## UBA52 – Ubiquitin-ribosomal protein eL40 fusion protein in Macaca fascicularis [P0C273]

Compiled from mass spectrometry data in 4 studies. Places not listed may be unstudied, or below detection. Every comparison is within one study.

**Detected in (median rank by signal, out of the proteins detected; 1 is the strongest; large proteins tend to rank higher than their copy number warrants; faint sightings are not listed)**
- sperm | #190 of 1500 (1 study)
- cerebrospinal fluid | #130 of 640 (1 study)
- spinal cord | #2600 of 5200 (1 study)

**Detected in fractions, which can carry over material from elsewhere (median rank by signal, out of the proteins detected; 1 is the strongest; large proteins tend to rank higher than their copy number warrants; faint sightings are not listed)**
- cerebral cortex, synaptosomes | #29 of 7900 (1 study)